**PBANKA_1423600 (40S ribosomal protein S16, putative) in Plasmodium berghei**

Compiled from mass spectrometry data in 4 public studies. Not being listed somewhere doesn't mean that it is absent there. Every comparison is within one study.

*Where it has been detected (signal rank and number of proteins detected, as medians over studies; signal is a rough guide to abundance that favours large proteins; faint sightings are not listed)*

zygotes; #300 of 1200 (1 study)
schizonts; #640 of 1800 (1 study)
salivary gland (Anopheles gambiae with Plasmodium berghei); #830 of 3000 (1 study)

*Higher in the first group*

Plasmodium berghei infection vs uninfected [salivary glands of adult female Anopheles gambiae mosquitoes]: quantified only in P. berghei infected (n=3)

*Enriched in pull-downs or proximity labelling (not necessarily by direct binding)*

mCherry-PP1c pull-down vs wild-type control pull-down [anti-RFP pull-downs from Plasmodium berghei ANKA schizonts]: 2.8-fold (n=5)